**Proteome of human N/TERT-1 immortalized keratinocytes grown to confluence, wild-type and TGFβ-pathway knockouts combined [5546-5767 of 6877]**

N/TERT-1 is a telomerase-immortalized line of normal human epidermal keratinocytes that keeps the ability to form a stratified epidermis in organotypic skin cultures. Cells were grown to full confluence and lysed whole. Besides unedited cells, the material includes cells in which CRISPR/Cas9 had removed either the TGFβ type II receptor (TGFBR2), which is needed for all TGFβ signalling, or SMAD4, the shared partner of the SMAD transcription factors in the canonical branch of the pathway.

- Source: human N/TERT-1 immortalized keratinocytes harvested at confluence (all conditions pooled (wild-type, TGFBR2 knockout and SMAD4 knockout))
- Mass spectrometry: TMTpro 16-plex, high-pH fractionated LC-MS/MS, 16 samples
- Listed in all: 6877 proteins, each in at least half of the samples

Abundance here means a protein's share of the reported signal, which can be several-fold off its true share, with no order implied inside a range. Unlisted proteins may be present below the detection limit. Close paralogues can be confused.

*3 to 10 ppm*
symbol	accession	protein
ABCA1	O95477	Phospholipid-transporting ATPase ABCA1
ABCD1	P33897	ATP-binding cassette sub-family D member 1
ABI2	Q9NYB9	Abl interactor 2
ACYP2	P14621	Acylphosphatase-2
ADGRA3	Q8IWK6	Adhesion G protein-coupled receptor A3
AHDC1	Q5TGY3	Transcription factor Gibbin
ANKRD27	Q96NW4	Ankyrin repeat domain-containing protein 27
ANKRD50	Q9ULJ7	Ankyrin repeat domain-containing protein 50
ANP32E	Q9BTT0	Acidic leucine-rich nuclear phosphoprotein 32 family member E
ANXA8L1	Q5VT79	Annexin A8-like protein 1
AP1S3	Q96PC3	AP-1 complex subunit sigma-3
APPL1	Q9UKG1	DCC-interacting protein 13-alpha
ARFGEF1	Q9Y6D6	Brefeldin A-inhibited guanine nucleotide-exchange protein 1
ARHGAP17	Q68EM7	Rho GTPase-activating protein 17
ARHGAP26	Q9UNA1	Rho GTPase-activating protein 26
ARL5A	Q9Y689	ADP-ribosylation factor-like protein 5A
ASDURF	L0R819	ASNSD1 upstream open reading frame protein
ATRIP	Q8WXE1	ATR-interacting protein
B3GNT9	Q6UX72	UDP-GlcNAc:betaGal beta-1,3-N-acetylglucosaminyltransferase 9
BECN1	Q14457	Beclin-1
BTN2A1	Q7KYR7	Butyrophilin subfamily 2 member A1
CCDC85C	A6NKD9	Coiled-coil domain-containing protein 85C
CCPG1	Q9ULG6	Cell cycle progression protein 1
CDK11A	Q9UQ88	Cyclin-dependent kinase 11A
CENPL	Q8N0S6	Centromere protein L
CGRRF1	Q99675	Cell growth regulator with RING finger domain protein 1
CHMP1B	Q7LBR1	Charged multivesicular body protein 1b
CLK3	P49761	Dual specificity protein kinase CLK3
CLTCL1	P53675	Clathrin heavy chain 2
CNN3	Q15417	Calponin-3
CNOT7	Q9UIV1	CCR4-NOT transcription complex subunit 7
COG2	Q14746	Conserved oligomeric Golgi complex subunit 2
COG5	Q9UP83	Conserved oligomeric Golgi complex subunit 5
COMMD4	Q9H0A8	COMM domain-containing protein 4
CTDP1	Q9Y5B0	RNA polymerase II subunit A C-terminal domain phosphatase
CTPS2	Q9NRF8	CTP synthase 2
DENND2B	P78524	DENN domain-containing protein 2B
DHRS13	Q6UX07	Dehydrogenase/reductase SDR family member 13
DMXL2	Q8TDJ6	DmX-like protein 2
DNAJB4	Q9UDY4	DnaJ homolog subfamily B member 4
DNAJC14	Q6Y2X3	DnaJ homolog subfamily C member 14
DNAJC17	Q9NVM6	DnaJ homolog subfamily C member 17
DOLK	Q9UPQ8	Dolichol kinase
DPY19L1	Q2PZI1	Protein C-mannosyl-transferase DPY19L1
DUS2	Q9NX74	tRNA-dihydrouridine(20) synthase [NAD(P)+]-like
DUSP22	Q9NRW4	Dual specificity protein phosphatase 22
DUSP23	Q9BVJ7	Dual specificity protein phosphatase 23
EAPP	Q56P03	E2F-associated phosphoprotein
EIF2B4	Q9UI10	Translation initiation factor eIF2B subunit delta
ENO2	P09104	Gamma-enolase
ENTPD4	Q9Y227	Ectonucleoside triphosphate diphosphohydrolase 4
EPC1	Q9H2F5	Enhancer of polycomb homolog 1
ERCC1	P07992	DNA excision repair protein ERCC-1
ERICH1	Q86X53	Glutamate-rich protein 1
FAM76A	Q8TAV0	Protein FAM76A
FAM83D	Q9H4H8	Protein FAM83D
FIG4	Q92562	Polyphosphoinositide phosphatase
FN3KRP	Q9HA64	Ketosamine-3-kinase
FPGS	Q05932	Folylpolyglutamate synthase, mitochondrial
FUT1	P19526	Galactoside alpha-(1,2)-fucosyltransferase 1
GATAD1	Q8WUU5	GATA zinc finger domain-containing protein 1
GEMIN2	O14893	Gem-associated protein 2
GEMIN6	Q8WXD5	Gem-associated protein 6
GGA3	Q9NZ52	ADP-ribosylation factor-binding protein GGA3
GIT2	Q14161	ARF GTPase-activating protein GIT2
GNG10	P50151	Guanine nucleotide-binding protein G(I)/G(S)/G(O) subunit gamma-10
GPHN	Q9NQX3	Gephyrin
HERC1	Q15751	Probable E3 ubiquitin-protein ligase HERC1
HERC6	Q8IVU3	Probable E3 ubiquitin-protein ligase HERC6
HNRNPCL1	O60812	Heterogeneous nuclear ribonucleoprotein C-like 1
HOMER1	Q86YM7	Homer protein homolog 1
HYPK	Q9NX55	Huntingtin-interacting protein K
ICE1	Q9Y2F5	Little elongation complex subunit 1
IFI44	Q8TCB0	Interferon-induced protein 44
IFI6	P09912	Interferon alpha-inducible protein 6
IMPDH1	P20839	Inosine-5'-monophosphate dehydrogenase 1
INAFM2	P0DMQ5	Putative transmembrane protein INAFM2
IPO11	Q9UI26	Importin-11
IRF2	P14316	Interferon regulatory factor 2
IRX4	P78413	Iroquois-class homeodomain protein IRX-4
JADE2	Q9NQC1	E3 ubiquitin-protein ligase Jade-2
JPH2	Q9BR39	Junctophilin-2
KHNYN	O15037	Protein KHNYN
KITLG	P21583	Kit ligand
MARCHF5	Q9NX47	E3 ubiquitin-protein ligase MARCHF5
MED9	Q9NWA0	Mediator of RNA polymerase II transcription subunit 9
MEMO1	Q9Y316	Protein MEMO1
MFAP2	P55001	Microfibrillar-associated protein 2
MICB	Q29980	MHC class I polypeptide-related sequence B
MRI1	Q9BV20	Methylthioribose-1-phosphate isomerase
MSRA	Q9UJ68	Mitochondrial peptide methionine sulfoxide reductase
MTF2	Q9Y483	Metal-response element-binding transcription factor 2
MTMR14	Q8NCE2	Phosphatidylinositol-3,5-bisphosphate 3-phosphatase MTMR14
N4BP2L2	Q92802	NEDD4-binding protein 2-like 2
NAF1	Q96HR8	H/ACA ribonucleoprotein complex non-core subunit NAF1
NAXD	Q8IW45	ATP-dependent (S)-NAD(P)H-hydrate dehydratase
NDFIP2	Q9NV92	NEDD4 family-interacting protein 2
NEMF	O60524	Ribosome quality control complex subunit NEMF
NFKBIL1	Q9UBC1	NF-kappa-B inhibitor-like protein 1
NIPA1	Q7RTP0	Magnesium transporter NIPA1
NR2F6	P10588	Nuclear receptor subfamily 2 group F member 6
NSG1	P42857	Neuronal vesicle trafficking-associated protein 1
ORAI1	Q96D31	Calcium release-activated calcium channel protein 1
ORMDL3	Q8N138	ORM1-like protein 3
OSBPL2	Q9H1P3	Oxysterol-binding protein-related protein 2
P3H4	Q92791	Endoplasmic reticulum protein SC65
P4HTM	Q9NXG6	Transmembrane prolyl 4-hydroxylase
PAG1	Q9NWQ8	Phosphoprotein associated with glycosphingolipid-enriched microdomains 1
PCDHB2	Q9Y5E7	Protocadherin beta-2
PDK2	Q15119	[Pyruvate dehydrogenase (acetyl-transferring)] kinase isozyme 2, mitochondrial
PDXK	O00764	Pyridoxal kinase
PEX5	P50542	Peroxisomal targeting signal 1 receptor
PGLS	O95336	6-phosphogluconolactonase
PHLDB1	Q86UU1	Pleckstrin homology-like domain family B member 1
PIK3C3	Q8NEB9	Phosphatidylinositol 3-kinase catalytic subunit type 3
PLEKHA7	Q6IQ23	Pleckstrin homology domain-containing family A member 7
PLEKHG5	O94827	Pleckstrin homology domain-containing family G member 5
PLEKHH3	Q7Z736	Pleckstrin homology domain-containing family H member 3
PLEKHM2	Q8IWE5	Pleckstrin homology domain-containing family M member 2
PLPP1	O14494	Phospholipid phosphatase 1
POLA2	Q14181	DNA polymerase alpha subunit B
POLR3H	Q9Y535	DNA-directed RNA polymerase III subunit RPC8
PPID	Q08752	Peptidyl-prolyl cis-trans isomerase D
PPP1R12B	O60237	Protein phosphatase 1 regulatory subunit 12B
PPP4R3B	Q5MIZ7	Serine/threonine-protein phosphatase 4 regulatory subunit 3B
PPP5C	P53041	Serine/threonine-protein phosphatase 5
PRAG1	Q86YV5	Inactive tyrosine-protein kinase PRAG1
PRR12	Q9ULL5	Proline-rich protein 12
PTGR1	Q14914	Prostaglandin reductase 1
PTP4A2	Q12974	Protein tyrosine phosphatase type IVA 2
PTPN12	Q05209	Tyrosine-protein phosphatase non-receptor type 12
PTPRS	Q13332	Receptor-type tyrosine-protein phosphatase S
PYURF	Q96I23	Protein preY, mitochondrial
RAB30	Q15771	Ras-related protein Rab-30
RAB3A	P20336	Ras-related protein Rab-3A
RABEP2	Q9H5N1	Rab GTPase-binding effector protein 2
RB1CC1	Q8TDY2	RB1-inducible coiled-coil protein 1
RNF5	Q99942	E3 ubiquitin-protein ligase RNF5
RXRB	P28702	Retinoic acid receptor RXR-beta
SCAI	Q8N9R8	Protein SCAI
SEL1L3	Q68CR1	Protein sel-1 homolog 3
SERAC1	Q96JX3	Protein SERAC1
SERPINB8	P50452	Serpin B8
SLC16A2	P36021	Monocarboxylate transporter 8
SLC16A7	O60669	Monocarboxylate transporter 2
SLC6A14	Q9UN76	Sodium- and chloride-dependent neutral and basic amino acid transporter B(0+)
SMURF2	Q9HAU4	E3 ubiquitin-protein ligase SMURF2
SNX25	Q9H3E2	Sorting nexin-25
SNX29	Q8TEQ0	Sorting nexin-29
SP4	Q02446	Transcription factor Sp4
SRI	P30626	Sorcin
ST3GAL1	Q11201	CMP-N-acetylneuraminate-beta-galactosamide-alpha-2,3-sialyltransferase 1
STK35	Q8TDR2	Serine/threonine-protein kinase 35
STOML1	Q9UBI4	Stomatin-like protein 1
SYNE3	Q6ZMZ3	Nesprin-3
SYNRG	Q9UMZ2	Synergin gamma
TAF5L	O75529	TAF5-like RNA polymerase II p300/CBP-associated factor-associated factor 65 kDa subunit 5L
TAGLN3	Q9UI15	Transgelin-3
TBCA	O75347	Tubulin-specific chaperone A
TFE3	P19532	Transcription factor E3
TLK2	Q86UE8	Serine/threonine-protein kinase tousled-like 2
TMEM126B	Q8IUX1	Complex I assembly factor TMEM126B, mitochondrial
TMEM134	Q9H6X4	Transmembrane protein 134
TMEM175	Q9BSA9	Endosomal/lysosomal proton channel TMEM175
TPCN1	Q9ULQ1	Two pore channel protein 1
TPD52	P55327	Tumor protein D52
TPRN	Q4KMQ1	Taperin
TRAPPC11	Q7Z392	Trafficking protein particle complex subunit 11
TRMT2B	Q96GJ1	tRNA (uracil-5-)-methyltransferase homolog B
TSKU	Q8WUA8	Tsukushi
TTF2	Q9UNY4	Transcription termination factor 2
TULP3	O75386	Tubby-related protein 3
UBE2J2	Q8N2K1	Ubiquitin-conjugating enzyme E2 J2
UBXN1	Q04323	UBX domain-containing protein 1
USP22	Q9UPT9	Ubiquitin carboxyl-terminal hydrolase 22
USP28	Q96RU2	Ubiquitin carboxyl-terminal hydrolase 28
USP43	Q70EL4	Ubiquitin carboxyl-terminal hydrolase 43
UST	Q9Y2C2	Uronyl 2-sulfotransferase
VDR	P11473	Vitamin D3 receptor
VEGFC	P49767	Vascular endothelial growth factor C
VPS50	Q96JG6	Syndetin
VRK3	Q8IV63	Serine/threonine-protein kinase VRK3
VWDE	Q8N2E2	von Willebrand factor D and EGF domain-containing protein
WASF1	Q92558	Actin-binding protein WASF1
WDHD1	O75717	WD repeat and HMG-box DNA-binding protein 1
WDR76	Q9H967	WD repeat-containing protein 76
XAF1	Q6GPH4	XIAP-associated factor 1
YPEL5	P62699	Protein yippee-like 5
ZCCHC7	Q8N3Z6	Zinc finger CCHC domain-containing protein 7
ZFP64	Q9NTW7	Zinc finger protein 64
ZKSCAN1	P17029	Zinc finger protein with KRAB and SCAN domains 1
ZNF100	Q8IYN0	Zinc finger protein 100
ZNF260	Q3ZCT1	Zinc finger protein 260
ZNF280D	Q6N043	Zinc finger protein 280D
ZNF319	Q9P2F9	Zinc finger protein 319
ZNF446	Q9NWS9	Zinc finger protein 446
ZNF484	Q5JVG2	Zinc finger protein 484
ZNF605	Q86T29	Zinc finger protein 605
ZNF618	Q5T7W0	Zinc finger protein 618
ZNF646	O15015	Zinc finger protein 646
ZNF75CP	Q92670	Putative zinc finger protein 75C
ZNF768	Q9H5H4	Zinc finger protein 768

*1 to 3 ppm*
gene_name	protein_id	name
ATP7B	P35670	Copper-transporting ATPase 2
BCL2L12	Q9HB09	Bcl-2-like protein 12
CHD7	Q9P2D1	Chromodomain-helicase-DNA-binding protein 7
DRG2	P55039	Developmentally-regulated GTP-binding protein 2
DSCC1	Q9BVC3	Sister chromatid cohesion protein DCC1
EPCAM	P16422	Epithelial cell adhesion molecule
EPHA4	P54764	Ephrin type-A receptor 4
HMOX1	P09601	Heme oxygenase 1
HTT	P42858	Huntingtin
ING1	Q9UK53	Inhibitor of growth protein 1
IRF2BP1	Q8IU81	Interferon regulatory factor 2-binding protein 1
ITPR1	Q14643	Inositol 1,4,5-trisphosphate-gated calcium channel ITPR1
NHLRC2	Q8NBF2	NHL repeat-containing protein 2
NISCH	Q9Y2I1	Nischarin
PCYT2	Q99447	Ethanolamine-phosphate cytidylyltransferase
RBL2	Q08999	Retinoblastoma-like protein 2
SNRNP48	Q6IEG0	U11/U12 small nuclear ribonucleoprotein 48 kDa protein
STXBP4	Q6ZWJ1	Syntaxin-binding protein 4
TUBB2A	Q13885	Tubulin beta-2A chain
TUT4	Q5TAX3	Terminal uridylyltransferase 4